Title: ATP5PF ATP synthase peripheral stalk subunit F6, mitochondrial in Bos taurus

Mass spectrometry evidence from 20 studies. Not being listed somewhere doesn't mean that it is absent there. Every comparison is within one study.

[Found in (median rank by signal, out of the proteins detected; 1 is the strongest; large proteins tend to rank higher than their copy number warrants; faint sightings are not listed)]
testis; #190 of 4400 (1 study)
anterior pituitary; #380 of 3800 (1 study)
skeletal muscle; #340 of 940 (1 study)
blastocyst; #650 of 2200 (2 studies, 520 to 780)
corpus luteum; #620 of 1700 (1 study)
MDBK cells (Bos taurus with Caprine alphaherpesvirus 1); #850 of 3100 (1 study)
MDBK cells; #900 of 3100 (1 study)
embryo; #780 of 1700 (1 study)
sperm; #810 of 1700 (3 studies, 370 to 1200)
arcuate nucleus; #1400 of 4300 (1 study)
rumen epithelium; #1200 of 3000 (1 study)
cumulus cells; #1100 of 2100 (1 study)
granulosa cells; #1600 of 4100 (1 study)
4-6 cell embryo; #1000 of 1600 (1 study)
8-12 cell embryo; #1000 of 1600 (1 study)
kidney; #2700 of 5200 (1 study)

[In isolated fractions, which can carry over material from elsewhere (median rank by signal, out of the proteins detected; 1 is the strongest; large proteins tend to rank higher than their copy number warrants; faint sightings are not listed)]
heart, mitochondria; #140 of 3500 (1 study)
retinal rod outer segment discs, membranes; #65 of 380 (1 study)
liver, membranes; #130 of 1000 (1 study)
rod outer segments, membranes; #390 of 2900 (1 study)

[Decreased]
corpus luteum of German Fleckvieh dairy cows | pregnancy month >7 vs month 1-2 | 2.1x (n=8)